# bioD, ATP-dependent dethiobiotin synthetase BioD, Pseudomonas aeruginosa

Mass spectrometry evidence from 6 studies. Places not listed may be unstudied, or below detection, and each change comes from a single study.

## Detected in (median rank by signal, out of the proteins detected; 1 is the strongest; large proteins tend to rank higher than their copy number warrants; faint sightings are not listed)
cultured cells  #1800 of 3800 (5 studies, 1200 to 2800)

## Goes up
24 h carbon starvation (after nitrogen starvation) vs 48 h nitrogen starvation [Pseudomonas aeruginosa UCBPP-PA14 cells in MOPS minimal medium]: 1.8x (n=4)
nutrient-replete growth vs 48 h nitrogen starvation [Pseudomonas aeruginosa UCBPP-PA14 cells in MOPS minimal medium]: 2.4x (n=4)

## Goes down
carbenicillin (4 h) vs untreated 4 h control [Pseudomonas aeruginosa clinical isolate LESB58 grown in cation-adjusted Mueller-Hinton broth]: 2.5x (n=4)
6 h vs 1 h of growth [Pseudomonas aeruginosa PA14 liquid cultures]: 1.5x (n=4)
10 h vs 1 h of growth [Pseudomonas aeruginosa PA14 liquid cultures]: 1.5x (n=4)